Title: A0A480P340, Isocitrate dehydrogenase, Sus scrofa

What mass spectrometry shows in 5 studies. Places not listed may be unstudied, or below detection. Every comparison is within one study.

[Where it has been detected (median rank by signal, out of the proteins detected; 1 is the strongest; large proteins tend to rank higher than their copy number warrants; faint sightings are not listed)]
- heart | no. 190 of 1400 (1 study)
- oocytes | no. 530 of 1700 (1 study)
- vocal fold | no. 640 of 1600 (1 study)
- pituitary gland | no. 1700 of 6400 (1 study)

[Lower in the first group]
- backfat of Ningxiang barrow pigs | 360 days vs 60 days of age | 1.3-fold (n=3)